# Bacteroides thetaiotaomicron Arabinan endo-1,5-alpha-L-arabinosidase A (BT_3516)

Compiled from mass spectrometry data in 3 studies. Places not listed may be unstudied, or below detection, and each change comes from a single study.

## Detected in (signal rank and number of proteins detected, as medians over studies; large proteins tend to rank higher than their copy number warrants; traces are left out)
- cultured cells  no. 1200 of 2200 (1 study)

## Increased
- co-culture with Agathobacter rectalis vs mono-culture, in Bacteroides thetaiotaomicron grown anaerobically in mGAM medium: 2x (n=4)
- glucose-6-phosphate dehydrogenase (BT1221) deletion vs wild type, in outer membrane vesicles from cultures of Bacteroides thetaiotaomicron VPI-5482: 1.8x (n=5)
- rokA deletion in ppGpp0 background vs ppGpp0 alone, in whole cells of Bacteroides thetaiotaomicron VPI-5482: 1.9x (n=6)